# Serum amyloid A-3 protein (Saa3), Mus musculus

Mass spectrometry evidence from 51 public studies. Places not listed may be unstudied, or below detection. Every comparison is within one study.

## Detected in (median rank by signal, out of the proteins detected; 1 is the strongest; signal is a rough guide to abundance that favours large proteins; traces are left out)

* peritoneal macrophages; rank 300 of 6800 (1 study)
* blood plasma (Mus musculus with Candida albicans); rank 89 of 450 (1 study)
* pancreatic epithelial cells; rank 380 of 5400 (1 study)
* cecal submucosal edema; rank 310 of 2100 (1 study)
* immortalized bone marrow-derived macrophages; rank 420 of 3200 (2 studies, 380 to 460)
* kidney abscess (Mus musculus with Staphylococcus aureus); rank 390 of 2100 (1 study)
* spinal cord macrophages; rank 880 of 8400 (1 study)
* peritoneal exudate cells; rank 1300 of 4700 (1 study)
* pulmonary artery smooth muscle cells; rank 1000 of 2200 (1 study)
* primary hepatocytes; rank 1600 of 4900 (2 studies, 890 to 2400)
* abscess interface (Mus musculus with Staphylococcus aureus); rank 1100 of 2200 (1 study)
* hepatocytes; rank 2000 of 7100 (2 studies, 810 to 3200)
* RAW264.7 cells; rank 1500 of 2800 (1 study)
* synovial fluid; rank 1300 of 2000 (1 study)
* skin fibroblasts; rank 2400 of 5400 (1 study)
* blood basophils; rank 2100 of 3700 (1 study)
* bone marrow-derived macrophages; rank 3500 of 6200 (3 studies, 720 to 3600)
* peritoneal mast cells; rank 3000 of 4700 (1 study)
* NIH-3T3 cells; rank 3700 of 6800 (1 study)
* lung fibroblasts; rank 3800 of 7100 (1 study)
* cardiomyocytes; rank 3600 of 5800 (2 studies, 3300 to 3900)
* lung tumor; rank 3600 of 5500 (1 study)
* colon; rank 4600 of 7500 (1 study)
* liver; rank 4300 of 6200 (3 studies, 1200 to 5800)

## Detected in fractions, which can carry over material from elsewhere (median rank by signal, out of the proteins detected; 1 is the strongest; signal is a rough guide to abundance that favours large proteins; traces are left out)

* blood plasma, extracellular vesicles; rank 170 of 1700 (2 studies, 150 to 180)
* bone marrow-derived macrophages, extracellular vesicles; rank 160 of 830 (1 study)

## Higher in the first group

* LPS (4 h) vs saline — aorta of C57BL/6J mice — 13× (n=3)
* LPS (3 h) vs saline — top7-abundant-protein-depleted plasma of C57BL/6J mice — 9.8× (n=3)
* LPS (4 h) vs saline — top7-abundant-protein-depleted plasma of C57BL/6J mice — 19× (n=3)
* 5 days after Trypanosoma brucei brucei infection vs before infection, in haptoglobin-knockout mice — blood plasma of haptoglobin-knockout mice — quantified only in Hp-/-, infected (n=4)
* malaria-associated ARDS at 7 days post-infection vs uninfected control — serum of adult male DBA/2 mice — 45× (n=4)
* malaria-associated ARDS at 9 days post-infection vs uninfected control — serum of adult male DBA/2 mice — 13× (n=4)
* malaria-associated ARDS at 7 days post-infection vs uninfected control — TCA/acetone-precipitated serum of adult male DBA/2 mice — quantified only in ARDS 7 dpi (n=4)
* malaria-associated ARDS at 9 days post-infection vs uninfected control — TCA/acetone-precipitated serum of adult male DBA/2 mice — quantified only in ARDS 9 dpi (n=4)
* Compound 27 Elovl1 inhibitor (5 days) vs vehicle — cytoplasmic fraction of bone marrow cells from INR leukemic mice co-cultured with bone marrow endothelial cells — 1.7× (n=3)
* MHV-A59 infection (16 h) vs mock — GM-CSF-induced bone marrow-derived dendritic cells from mice — 5.2× (n=3)
* LPS (6 h) vs untreated, wild type — bone marrow-derived macrophages from mice — 74× (n=3)
* LPS (24 h) vs untreated, wild type — bone marrow-derived macrophages from mice — 370× (n=3)
* LPS (48 h) vs untreated, wild type — bone marrow-derived macrophages from mice — 920× (n=3)
* M1 polarisation vs M0, wild-type macrophages — conditioned medium (secretome) of cultured wild-type mouse bone marrow-derived macrophages — quantified only in WT M1 (n=4)
* M1 polarisation vs M0, c-Rel knockout macrophages — conditioned medium (secretome) of cultured c-Rel knockout mouse bone marrow-derived macrophages — quantified only in KO M1 (n=4)
* LPS (10 ng/ml, 24 h) vs untreated — bone marrow-derived macrophages differentiated in vitro with M-CSF from C57BL/6J mice — 100× (n=4)
* LPS plus dexamethasone vs LPS alone (24 h) — bone marrow-derived macrophages differentiated in vitro with M-CSF from C57BL/6J mice — 3.3× (n=4)
* LPS (48 h) vs unchallenged, wild type mice — bronchoalveolar lavage fluid of mice — 20×
* LPS (48 h) vs unchallenged, mannose receptor knockout mice — bronchoalveolar lavage fluid of mice — 29×
* wild-type C. rodentium-attached cells (6 dpi) vs uninfected — EpCAM+ colonic epithelial cells sorted from distal colon of C57BL/6 mice — 2.5× (n=3)
* CRM12 C. rodentium-attached cells (6 dpi) vs uninfected — EpCAM+ colonic epithelial cells sorted from distal colon of C57BL/6 mice — 1.6× (n=3)
* LPS (24 h) vs untreated, in wild type cells — immortalized adult-derived mouse microglial (IMG) cells — quantified only in WT LPS (n=3)
* LPS (24 h) vs untreated, in Kdm5b knockout cells — immortalized adult-derived mouse microglial (IMG) cells — quantified only in KO LPS (n=3)
* Pam3CSK4 (100 ng/mL, 6 h) vs untreated — immortalized bone-marrow-derived macrophages from mice — 63× (n=3)
* extracellular Kdo2-lipid A (1 ng/mL, 24 h) vs untreated — immortalized bone-marrow-derived macrophages from mice — 96× (n=3)
* transfected Kdo2-lipid A (1 ng/mL, 24 h) vs untreated — immortalized bone-marrow-derived macrophages from mice — 36× (n=3)
* Pam3CSK4 priming then transfected Kdo2-lipid A vs untreated — immortalized bone-marrow-derived macrophages from mice — 72× (n=3)
* Pam3CSK4 priming then transfected lipid IVa vs untreated — immortalized bone-marrow-derived macrophages from mice — 32× (n=3)
* LPS (6 h) vs untreated — immortalized mouse macrophages (wild type) — 10× (n=3)
* LPS (24 h) vs untreated — immortalized mouse macrophages (wild type) — 39× (n=3)
* LPS (6 h) vs untreated, in MARCKS knockout cells — immortalized mouse macrophages with CRISPR MARCKS knockout — 11× (n=3)
* LPS (24 h) vs untreated, in MARCKS knockout cells — immortalized mouse macrophages with CRISPR MARCKS knockout — 43× (n=3)
* sepsis-associated acute kidney injury vs sepsis without kidney injury, both 24 h after LPS — kidney of adult male C57BL/6 mice — 2.1× (n=6)
* CDAHFD vs regular chow — liver of mice — quantified only in CDAHFD (n=6)
* 32 °C vs 37 °C, both in 350 mOsm/l medium — quiescent primary lung fibroblasts from mice, grown to confluence in culture — 1.8× (n=2)
* Ba-EVs (periodontitis model) vs control EVs — extracellular vesicles from mouse macrophage cultures — 8.8× (n=3)
* CpG vs mock — MutuDC dendritic cell line from mouse — quantified only in CpG (n=3)
* 24 h 2D culture of primary hepatocytes vs whole liver — primary hepatocytes isolated from liver of adult male C57BL/6NTac mice and 2D-cultured vs liver of adult male C57BL/6NTac mice — quantified only in Cultured 24 h (n=8)
* imiquimod with vehicle gel vs vehicle gel only — back skin of adult mice — quantified only in IMQ + vehicle (n=6)

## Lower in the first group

* C. rodentium-attached vs non-attached cells, CRM12 infection at 6 dpi — EpCAM+ colonic epithelial cells sorted from distal colon of C57BL/6 mice — 1.8× (n=3)
* extracellular lipid IVa vs extracellular Kdo2-lipid A (1 ng/mL, 24 h) — immortalized bone-marrow-derived macrophages from mice — 150× (n=3)
* Coasy ASO vs control ASO, both on CDAHFD — liver of mice — 2× (n=6)
* cligosiban vs vehicle gel, both with imiquimod — back skin of adult mice — 2.7× (n=6)
* anti-IL-17RA antibody vs vehicle gel, both with imiquimod — back skin of adult mice — 1.8× (n=6)

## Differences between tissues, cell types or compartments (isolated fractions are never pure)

* brain capillary fraction vs whole brain lysate — Mus musculus — quantified only in brain capillaries (n=4)
* abscess vs cortex, 4 days post infection — Mus musculus — quantified only in Abscess 4 dpi (n=3)
* lung vs liver — Mus musculus membranes — 310× lower (n=3)